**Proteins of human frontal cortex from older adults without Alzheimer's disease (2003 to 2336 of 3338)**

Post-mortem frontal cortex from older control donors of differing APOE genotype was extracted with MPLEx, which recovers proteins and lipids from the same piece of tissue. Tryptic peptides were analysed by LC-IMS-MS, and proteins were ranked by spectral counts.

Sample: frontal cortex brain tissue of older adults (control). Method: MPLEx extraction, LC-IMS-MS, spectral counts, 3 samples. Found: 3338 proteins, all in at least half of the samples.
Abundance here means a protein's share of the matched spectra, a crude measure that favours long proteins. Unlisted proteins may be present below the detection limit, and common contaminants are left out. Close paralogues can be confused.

- RGS14 (Regulator of G-protein signaling 14) [92 ppm]
- CARMIL2 (Capping protein, Arp2/3 and myosin-I linker protein 2) [92 ppm]
- RAB27B (Ras-related protein Rab-27B) [92 ppm]
- TJP1 (Tight junction protein 1) [92 ppm]
- FAHD2B (Oxaloacetate tautomerase FAHD2B, mitochondrial) [92 ppm]
- CRABP1 (Cellular retinoic acid-binding protein 1) [92 ppm]
- DDHD2 (Triacylglycerol hydrolase DDHD2) [85 ppm]
- PPP1R9A (Neurabin-1) [85 ppm]
- AK2 (Adenylate kinase 2, mitochondrial) [85 ppm]
- CPPED1 (Serine/threonine-protein phosphatase CPPED1) [85 ppm]
- ARHGAP26 (Rho GTPase-activating protein 26) [85 ppm]
- IGSF9B (Protein turtle homolog B) [85 ppm]
- HERC4 (Probable E3 ubiquitin-protein ligase HERC4) [85 ppm]
- F3 (Tissue factor) [85 ppm]
- ACTL6B (Actin-like protein 6B) [85 ppm]
- NLTP_HUMAN (Non-specific lipid-transfer protein) [85 ppm]
- NEO1 (Neogenin) [85 ppm]
- CIAPIN1 (Anamorsin) [85 ppm]
- DKK3 (Dickkopf-related protein 3) [85 ppm]
- VCPIP1 (Deubiquitinating protein VCPIP1) [85 ppm]
- GRSF1 (G-rich sequence factor 1) [85 ppm]
- BCAS3 (BCAS3 microtubule associated cell migration factor) [85 ppm]
- DUT (Deoxyuridine 5'-triphosphate nucleotidohydrolase, mitochondrial) [85 ppm]
- RPS8 (Small ribosomal subunit protein eS8) [85 ppm]
- PEX19 (Peroxisomal biogenesis factor 19) [85 ppm]
- LPCAT4 (Lysophospholipid acyltransferase LPCAT4) [85 ppm]
- PLCXD3 (PI-PLC X domain-containing protein 3) [85 ppm]
- VPS53 (Vacuolar protein sorting-associated protein 53 homolog) [85 ppm]
- CTNNA1 (Catenin alpha-1) [85 ppm]
- RPL27 (Large ribosomal subunit protein eL27) [85 ppm]
- MT-ND5 (NADH-ubiquinone oxidoreductase chain 5) [85 ppm]
- CPNE7 (Copine-7) [85 ppm]
- CACNG3 (Voltage-dependent calcium channel gamma-3 subunit) [85 ppm]
- UQCRH (Cytochrome b-c1 complex subunit 6, mitochondrial) [85 ppm]
- MAP1LC3A (Microtubule-associated protein 1 light chain 3 alpha) [85 ppm]
- EIF5B (Eukaryotic translation initiation factor 5B) [85 ppm]
- MRPS31 (Small ribosomal subunit protein mS31) [85 ppm]
- UPF1 (Regulator of nonsense transcripts 1) [85 ppm]
- SLIRP (SRA stem-loop-interacting RNA-binding protein, mitochondrial) [85 ppm]
- UFC1 (Ubiquitin-fold modifier-conjugating enzyme 1) [85 ppm]
- HECW2 (E3 ubiquitin-protein ligase HECW2) [85 ppm]
- FIS1 (Mitochondrial fission 1 protein) [85 ppm]
- CDS2 (Phosphatidate cytidylyltransferase 2) [85 ppm]
- SCAMP5 (Secretory carrier-associated membrane protein 5) [85 ppm]
- MACROD2 (ADP-ribose glycohydrolase MACROD2) [85 ppm]
- STRN3 (Striatin-3) [85 ppm]
- KPNA1 (Importin subunit alpha-5) [85 ppm]
- FHIT (Bis(5'-adenosyl)-triphosphatase) [85 ppm]
- DOCK9 (Dedicator of cytokinesis protein 9) [85 ppm]
- ITM2B (Integral membrane protein 2B) [85 ppm]
- FN3KRP (Ketosamine-3-kinase) [84 ppm]
- PTPRE (Receptor-type tyrosine-protein phosphatase epsilon) [84 ppm]
- PABPC4 (Polyadenylate-binding protein 4) [84 ppm]
- ARL6IP1 (ADP-ribosylation factor-like protein 6-interacting protein 1) [84 ppm]
- SURF4 (Surfeit locus protein 4) [84 ppm]
- CYLD (Ubiquitin carboxyl-terminal hydrolase CYLD) [84 ppm]
- VPS25 (Vacuolar protein-sorting-associated protein 25) [84 ppm]
- TMEM263 (Transmembrane protein 263) [84 ppm]
- ARMC1 (Armadillo repeat-containing protein 1) [84 ppm]
- SMAP1 (Stromal membrane-associated protein 1) [84 ppm]
- TUBGCP2 (Gamma-tubulin complex component 2) [84 ppm]
- ITPA (Inosine triphosphate pyrophosphatase) [84 ppm]
- NUDT16 (U8 snoRNA-decapping enzyme) [84 ppm]
- TMEM222 (Transmembrane protein 222) [84 ppm]
- PITPNB (Phosphatidylinositol transfer protein beta isoform) [84 ppm]
- DNAJB11 (DnaJ homolog subfamily B member 11) [84 ppm]
- SLC27A4 (Long-chain fatty acid transport protein 4) [84 ppm]
- SH3GLB1 (Endophilin-B1) [84 ppm]
- C12orf57 (Protein C10) [84 ppm]
- BTF3 (Transcription factor BTF3) [84 ppm]
- LSM2 (U6 snRNA-associated Sm-like protein LSm2) [84 ppm]
- PRUNE_HUMAN (Protein prune homolog) [84 ppm]
- PGRMC2 (Membrane-associated progesterone receptor component 2) [84 ppm]
- CSPG5 (Chondroitin sulfate proteoglycan 5) [84 ppm]
- KHDRBS1 (KH domain-containing, RNA-binding, signal transduction-associated protein 1) [84 ppm]
- HEXB (Beta-hexosaminidase subunit beta) [84 ppm]
- THTPA (Thiamine-triphosphatase) [84 ppm]
- GNG12 (Guanine nucleotide-binding protein G(I)/G(S)/G(O) subunit gamma-12) [84 ppm]
- RBMX (RNA-binding motif protein, X chromosome) [84 ppm]
- ALYREF (THO complex subunit 4) [84 ppm]
- PRKAG1 (5'-AMP-activated protein kinase subunit gamma-1) [84 ppm]
- HAX1 (HCLS1-associated protein X-1) [84 ppm]
- DRG1 (Developmentally-regulated GTP-binding protein 1) [84 ppm]
- ERH (Enhancer of rudimentary homolog) [84 ppm]
- EWSR1 (RNA-binding protein EWS) [84 ppm]
- ISYNA1 (Inositol-3-phosphate synthase 1) [84 ppm]
- EIF5 (Eukaryotic translation initiation factor 5) [84 ppm]
- PFDN2 (Prefoldin subunit 2) [84 ppm]
- SLC25A24 (Mitochondrial adenyl nucleotide antiporter SLC25A24) [84 ppm]
- COL4A2 (Collagen alpha-2(IV) chain) [84 ppm]
- CLIP1 (CAP-Gly domain-containing linker protein 1) [84 ppm]
- PTRF_HUMAN (Polymerase I and transcript release factor) [84 ppm]
- LZIC (Protein LZIC) [84 ppm]
- HBS1L (HBS1-like protein) [84 ppm]
- ABHD11 (sn-1-specific diacylglycerol lipase ABHD11) [84 ppm]
- CRYZL1 (Quinone oxidoreductase-like protein 1) [84 ppm]
- RPS15 (Small ribosomal subunit protein uS19) [84 ppm]
- DIP2C (Disco-interacting protein 2 homolog C) [84 ppm]
- GNG4 (Guanine nucleotide-binding protein G(I)/G(S)/G(O) subunit gamma-4) [84 ppm]
- SLC25A46 (Mitochondrial outer membrane protein SLC25A46) [84 ppm]
- H2AC21 (Histone H2A type 2-B) [84 ppm]
- TMED7 (Transmembrane emp24 domain-containing protein 7) [84 ppm]
- STXBP2 (Syntaxin-binding protein 2) [84 ppm]
- RPL22 (Large ribosomal subunit protein eL22) [84 ppm]
- HDHD3 (Haloacid dehalogenase-like hydrolase domain-containing protein 3) [84 ppm]
- NDEL1 (Nuclear distribution protein nudE-like 1) [84 ppm]
- RPL3 (Large ribosomal subunit protein uL3) [84 ppm]
- EIF3J (Eukaryotic translation initiation factor 3 subunit J) [84 ppm]
- FAIM2 (Protein lifeguard 2) [84 ppm]
- TJP2 (Tight junction protein 2) [84 ppm]
- MVB12B (Multivesicular body subunit 12B) [84 ppm]
- REEP5 (Receptor expression-enhancing protein 5) [84 ppm]
- UQCR10 (Cytochrome b-c1 complex subunit 9) [84 ppm]
- ARL8B (ADP-ribosylation factor-like protein 8B) [84 ppm]
- PAIRB_HUMAN (Plasminogen activator inhibitor 1 RNA-binding protein) [83 ppm]
- UBA52 (Ubiquitin-ribosomal protein eL40 fusion protein) [78 ppm]
- PKP4 (Plakophilin-4) [77 ppm]
- ZZEF1 (Zinc finger ZZ-type and EF-hand domain-containing protein 1) [77 ppm]
- PLCL1 (Inactive phospholipase C-like protein 1) [77 ppm]
- SNRNP200 (U5 small nuclear ribonucleoprotein 200 kDa helicase) [77 ppm]
- AIMP2 (Aminoacyl tRNA synthase complex-interacting multifunctional protein 2) [77 ppm]
- PRUNE2 (Protein prune homolog 2) [77 ppm]
- GC (Vitamin D-binding protein) [77 ppm]
- EMC1 (ER membrane protein complex subunit 1) [77 ppm]
- FLNB (Filamin-B) [77 ppm]
- EIF2AK2 (Interferon-induced, double-stranded RNA-activated protein kinase) [76 ppm]
- LGI4 (Leucine-rich repeat LGI family member 4) [76 ppm]
- SYT3 (Synaptotagmin-3) [76 ppm]
- OXSR1 (Serine/threonine-protein kinase OSR1) [76 ppm]
- MT-ND1 (NADH-ubiquinone oxidoreductase chain 1) [76 ppm]
- GIPC1 (PDZ domain-containing protein GIPC1) [76 ppm]
- PURB (Transcriptional regulator protein Pur-beta) [76 ppm]
- BCKDHB (2-oxoisovalerate dehydrogenase subunit beta, mitochondrial) [76 ppm]
- CHMP4B (Charged multivesicular body protein 4b) [76 ppm]
- PPP6C (Serine/threonine-protein phosphatase 6 catalytic subunit) [76 ppm]
- MIEN1 (Migration and invasion enhancer 1) [76 ppm]
- CSNK2A2 (Casein kinase II subunit alpha') [76 ppm]
- TPR (Nucleoprotein TPR) [76 ppm]
- TIMM10 (Mitochondrial import inner membrane translocase subunit Tim10) [76 ppm]
- NCSTN (Nicastrin) [76 ppm]
- SAR1B (Small COPII coat GTPase SAR1B) [76 ppm]
- QKI (KH domain-containing RNA-binding protein QKI) [76 ppm]
- LCP1 (Plastin-2) [76 ppm]
- MDP1 (Magnesium-dependent phosphatase 1) [76 ppm]
- RAB10 (Ras-related protein Rab-10) [76 ppm]
- RAB11FIP5 (Rab11 family-interacting protein 5) [76 ppm]
- NEBL (Nebulette) [76 ppm]
- GSTT1 (Glutathione S-transferase theta-1) [76 ppm]
- CAND2 (Cullin-associated NEDD8-dissociated protein 2) [76 ppm]
- CLTCL1 (Clathrin heavy chain 2) [76 ppm]
- LGI3 (Leucine-rich repeat LGI family member 3) [76 ppm]
- PPFIA2 (Liprin-alpha-2) [76 ppm]
- TNKS1BP1 (182 kDa tankyrase-1-binding protein) [76 ppm]
- CDH10 (Cadherin-10) [76 ppm]
- KCNA2 (Potassium voltage-gated channel subfamily A member 2) [76 ppm]
- COA6 (Cytochrome c oxidase assembly factor 6 homolog) [76 ppm]
- RAB12 (Ras-related protein Rab-12) [76 ppm]
- STXBP5L (Syntaxin-binding protein 5-like) [76 ppm]
- GNAL (Guanine nucleotide-binding protein G(olf) subunit alpha) [76 ppm]
- MIMIT_HUMAN (Mimitin, mitochondrial) [76 ppm]
- PYGL (Glycogen phosphorylase, liver form) [76 ppm]
- GNG10 (Guanine nucleotide-binding protein G(I)/G(S)/G(O) subunit gamma-10) [76 ppm]
- SRP72 (Signal recognition particle subunit SRP72) [76 ppm]
- TAF15 (TATA-binding protein-associated factor 2N) [76 ppm]
- ZER1 (Protein zer-1 homolog) [76 ppm]
- LDHD (Probable D-lactate dehydrogenase, mitochondrial) [76 ppm]
- AGAP1 (Arf-GAP with GTPase, ANK repeat and PH domain-containing protein 1) [76 ppm]
- UBE2I (SUMO-conjugating enzyme UBC9) [76 ppm]
- VPS28 (Vacuolar protein sorting-associated protein 28 homolog) [76 ppm]
- PSMF1 (Proteasome inhibitor PI31 subunit) [76 ppm]
- CLDN11 (Claudin-11) [76 ppm]
- TMSB4X (Thymosin beta-4) [76 ppm]
- CSTB (Cystatin-B) [76 ppm]
- PEX14 (Peroxisomal membrane protein PEX14) [76 ppm]
- DYNLT3 (Dynein light chain Tctex-type 3) [76 ppm]
- FRRS1L (DOMON domain-containing protein FRRS1L) [76 ppm]
- LAMTOR5 (Ragulator complex protein LAMTOR5) [76 ppm]
- SRP9 (Signal recognition particle 9 kDa protein) [76 ppm]
- ARPIN (Arpin) [76 ppm]
- NEDD8 (Ubiquitin-like protein NEDD8) [76 ppm]
- ADRM1 (Proteasomal ubiquitin receptor ADRM1) [76 ppm]
- DR1 (Protein Dr1) [76 ppm]
- LRRC59 (Leucine-rich repeat-containing protein 59) [75 ppm]
- TIMM13 (Mitochondrial import inner membrane translocase subunit Tim13) [75 ppm]
- HIP1R (Huntingtin-interacting protein 1-related protein) [75 ppm]
- CHP1 (Calcineurin B homologous protein 1) [75 ppm]
- RPS17 (Small ribosomal subunit protein eS17) [75 ppm]
- EIF2S1 (Eukaryotic translation initiation factor 2 subunit 1) [75 ppm]
- NDUFA2 (NADH dehydrogenase [ubiquinone] 1 alpha subcomplex subunit 2) [75 ppm]
- HABP4 (Intracellular hyaluronan-binding protein 4) [75 ppm]
- IMPDH2 (Inosine-5'-monophosphate dehydrogenase 2) [75 ppm]
- MCEE (Methylmalonyl-CoA epimerase, mitochondrial) [75 ppm]
- SST (Somatostatin) [75 ppm]
- GRK2 (Beta-adrenergic receptor kinase 1) [75 ppm]
- TRIM9 (E3 ubiquitin-protein ligase TRIM9) [75 ppm]
- ASMTL (Probable bifunctional dTTP/UTP pyrophosphatase/methyltransferase protein) [75 ppm]
- ABRACL (Costars family protein ABRACL) [75 ppm]
- COL1A2 (Collagen alpha-2(I) chain) [75 ppm]
- ARPC5 (Actin-related protein 2/3 complex subunit 5) [75 ppm]
- F8I2_HUMAN (Factor VIII intron 22 protein) [75 ppm]
- LMO7 (LIM domain only protein 7) [75 ppm]
- DGKA (Diacylglycerol kinase alpha) [75 ppm]
- MAGI1 (Membrane-associated guanylate kinase, WW and PDZ domain-containing protein 1) [75 ppm]
- GSTM1 (Glutathione S-transferase Mu 1) [75 ppm]
- ACOX1 (Peroxisomal acyl-coenzyme A oxidase 1) [75 ppm]
- APPL2 (DCC-interacting protein 13-beta) [75 ppm]
- RAD23A (UV excision repair protein RAD23 homolog A) [75 ppm]
- IQGAP1 (Ras GTPase-activating-like protein IQGAP1) [75 ppm]
- PDK2 ([Pyruvate dehydrogenase (acetyl-transferring)] kinase isozyme 2, mitochondrial) [75 ppm]
- ACTA1 (Actin, alpha skeletal muscle) [75 ppm]
- ACOT2 (Acyl-coenzyme A thioesterase 2, mitochondrial) [75 ppm]
- TUBG1 (Tubulin gamma-1 chain) [75 ppm]
- ATP2C1 (Calcium-transporting ATPase type 2C member 1) [68 ppm]
- REEP2 (Receptor expression-enhancing protein 2) [68 ppm]
- ECI2 (Enoyl-CoA delta isomerase 2) [68 ppm]
- REPS1 (RalBP1-associated Eps domain-containing protein 1) [68 ppm]
- QPRT (Nicotinate-nucleotide pyrophosphorylase [carboxylating]) [68 ppm]
- SERPINI1 (Neuroserpin) [68 ppm]
- DIP2B (Disco-interacting protein 2 homolog B) [68 ppm]
- PSMD10 (26S proteasome non-ATPase regulatory subunit 10) [68 ppm]
- CCAR2 (Cell cycle and apoptosis regulator protein 2) [68 ppm]
- APOH (Beta-2-glycoprotein 1) [68 ppm]
- GGA1 (ADP-ribosylation factor-binding protein GGA1) [68 ppm]
- SNX9 (Sorting nexin-9) [68 ppm]
- DENR (Density-regulated protein) [68 ppm]
- CDK14 (Cyclin-dependent kinase 14) [68 ppm]
- MRPL10 (Large ribosomal subunit protein uL10m) [68 ppm]
- CLUH (Clustered mitochondria protein homolog) [68 ppm]
- NFU1 (NFU1 iron-sulfur cluster scaffold homolog, mitochondrial) [68 ppm]
- RBBP9 (Serine hydrolase RBBP9) [68 ppm]
- CMBL (Carboxymethylenebutenolidase homolog) [68 ppm]
- RAB2B (Ras-related protein Rab-2B) [68 ppm]
- ERLEC1 (Endoplasmic reticulum lectin 1) [68 ppm]
- RIMS1 (Regulating synaptic membrane exocytosis protein 1) [68 ppm]
- SLC7A14 (Solute carrier family 7 member 14) [68 ppm]
- PLXNB1 (Plexin-B1) [68 ppm]
- CPNE9 (Copine-9) [68 ppm]
- STX6 (Syntaxin-6) [68 ppm]
- CACNA2D3 (Voltage-dependent calcium channel subunit alpha-2/delta-3) [68 ppm]
- MCCC1 (Methylcrotonoyl-CoA carboxylase subunit alpha, mitochondrial) [68 ppm]
- GLCM_HUMAN (Glucosylceramidase) [68 ppm]
- SRPK2 (SRSF protein kinase 2) [68 ppm]
- COQ5 (2-methoxy-6-polyprenyl-1,4-benzoquinol methylase, mitochondrial) [68 ppm]
- AARS2 (Alanine--tRNA ligase, mitochondrial) [68 ppm]
- RPL19 (Large ribosomal subunit protein eL19) [68 ppm]
- ATP5MF (ATP synthase F(0) complex subunit f, mitochondrial) [68 ppm]
- PFKFB2 (6-phosphofructo-2-kinase/fructose-2,6-bisphosphatase 2) [68 ppm]
- PTPRF (Receptor-type tyrosine-protein phosphatase F) [68 ppm]
- ACOX3 (Peroxisomal acyl-coenzyme A oxidase 3) [68 ppm]
- PDPK1/PDPK2P (3-phosphoinositide-dependent protein kinase 1) [68 ppm]
- EIF3E (Eukaryotic translation initiation factor 3 subunit E) [68 ppm]
- SYNPR (Synaptoporin) [68 ppm]
- RDH13 (Retinol dehydrogenase 13) [68 ppm]
- CLYBL (Citramalyl-CoA lyase, mitochondrial) [68 ppm]
- AGPAT1 (1-acyl-sn-glycerol-3-phosphate acyltransferase alpha) [68 ppm]
- GTPBP1 (GTP-binding protein 1) [68 ppm]
- SNAP47 (Synaptosomal-associated protein 47) [68 ppm]
- PBXIP1 (Pre-B-cell leukemia transcription factor-interacting protein 1) [68 ppm]
- RPS21 (Small ribosomal subunit protein eS21) [68 ppm]
- LRRC20 (Leucine-rich repeat-containing protein 20) [68 ppm]
- PUF60 (Poly(U)-binding-splicing factor PUF60) [68 ppm]
- GRPEL1 (GrpE protein homolog 1, mitochondrial) [68 ppm]
- FGF12 (Fibroblast growth factor 12) [68 ppm]
- DIRAS2 (GTP-binding protein Di-Ras2) [68 ppm]
- TCP11L1 (T-complex protein 11-like protein 1) [68 ppm]
- CCNY (Cyclin-Y) [68 ppm]
- NID2 (Nidogen-2) [68 ppm]
- SYNM (Synemin) [68 ppm]
- RBFOX1/RBFOX2/RBFOX3 (RNA binding protein fox-1 homolog 1) [68 ppm]
- ACIN1 (Apoptotic chromatin condensation inducer in the nucleus) [68 ppm]
- NRGN (Neurogranin) [68 ppm]
- USMG5_HUMAN (Up-regulated during skeletal muscle growth protein 5) [68 ppm]
- MPC2 (Mitochondrial pyruvate carrier 2) [68 ppm]
- PPM1B (Protein phosphatase 1B) [68 ppm]
- ITGB1 (Integrin beta-1) [68 ppm]
- PPFIA4 (Liprin-alpha-4) [68 ppm]
- IQSEC3 (IQ motif and SEC7 domain-containing protein 3) [67 ppm]
- TACO1 (Translational activator of cytochrome c oxidase 1) [67 ppm]
- SQSTM1 (Sequestosome-1) [67 ppm]
- YJEFN3 (YjeF N-terminal domain-containing protein 3) [67 ppm]
- WFS1 (Wolframin) [67 ppm]
- SCN2B (Sodium channel regulatory subunit beta-2) [67 ppm]
- TCEAL5 (Transcription elongation factor A protein-like 5) [67 ppm]
- APOL2 (Apolipoprotein L2) [67 ppm]
- SESTD1 (SEC14 domain and spectrin repeat-containing protein 1) [67 ppm]
- MPV17 (Mitochondrial inner membrane protein Mpv17) [67 ppm]
- SLC2A13 (Proton myo-inositol cotransporter) [67 ppm]
- ETHE1 (Persulfide dioxygenase ETHE1, mitochondrial) [67 ppm]
- MLLT11 (Protein AF1q) [67 ppm]
- PGFS_HUMAN (Prostamide/prostaglandin F synthase) [67 ppm]
- UFM1 (Ubiquitin-fold modifier 1) [67 ppm]
- PRKAA1 (5'-AMP-activated protein kinase catalytic subunit alpha-1) [67 ppm]
- ISCA1 (Iron-sulfur cluster assembly 1 homolog, mitochondrial) [67 ppm]
- RPL38 (Large ribosomal subunit protein eL38) [67 ppm]
- ATG3 (Ubiquitin-like-conjugating enzyme ATG3) [67 ppm]
- BTF3L4 (Transcription factor BTF3 homolog 4) [67 ppm]
- ACYP1 (Acylphosphatase-1) [67 ppm]
- AQP1 (Aquaporin-1) [67 ppm]
- MPRIP (Myosin phosphatase Rho-interacting protein) [67 ppm]
- TCEAL6 (Transcription elongation factor A protein-like 6) [67 ppm]
- HDGF (Hepatoma-derived growth factor) [67 ppm]
- OSBPL2 (Oxysterol-binding protein-related protein 2) [67 ppm]
- PCDH9 (Protocadherin-9) [67 ppm]
- CHN1 (N-chimaerin) [67 ppm]
- SUCLG2 (Succinate--CoA ligase [GDP-forming] subunit beta, mitochondrial) [67 ppm]
- CBX1 (Chromobox protein homolog 1) [67 ppm]
- METAP2 (Methionine aminopeptidase 2) [67 ppm]
- EHD2 (EH domain-containing protein 2) [67 ppm]
- H3C15 (Histone H3.2) [67 ppm]
- PDAP1 (28 kDa heat- and acid-stable phosphoprotein) [67 ppm]
- SMAP2 (Stromal membrane-associated protein 2) [67 ppm]
- APBB1 (Amyloid beta precursor protein binding family B member 1) [67 ppm]
- SYNRG (Synergin gamma) [67 ppm]
- ECHDC1 (Ethylmalonyl-CoA decarboxylase) [67 ppm]
- COMMD9 (COMM domain-containing protein 9) [67 ppm]
- BCAM (Basal cell adhesion molecule) [67 ppm]
- STX16 (Syntaxin-16) [67 ppm]
- NUDT4 (Diphosphoinositol polyphosphate phosphohydrolase 2) [67 ppm]
- MARK1 (Serine/threonine-protein kinase MARK1) [67 ppm]
- WDR48 (WD repeat-containing protein 48) [67 ppm]
- UBE2Z (Ubiquitin-conjugating enzyme E2 Z) [67 ppm]
- CBX3 (Chromobox protein homolog 3) [66 ppm]
- EIF1B (Eukaryotic translation initiation factor 1b) [66 ppm]
- SRSF3 (Serine/arginine-rich splicing factor 3) [66 ppm]
- MPST (3-mercaptopyruvate sulfurtransferase) [60 ppm]
- STRN4 (Striatin-4) [60 ppm]
- FAM81A (Protein FAM81A) [60 ppm]
- MARK2 (Serine/threonine-protein kinase MARK2) [60 ppm]
- FLAD1 (FAD synthase) [60 ppm]
- NUP93 (Nuclear pore complex protein Nup93) [60 ppm]
- GBF1 (Golgi-specific brefeldin A-resistance guanine nucleotide exchange factor 1) [60 ppm]
- STIM1 (Stromal interaction molecule 1) [60 ppm]
- BCLAF1 (Bcl-2-associated transcription factor 1) [60 ppm]
- TTC39C (Tetratricopeptide repeat protein 39C) [60 ppm]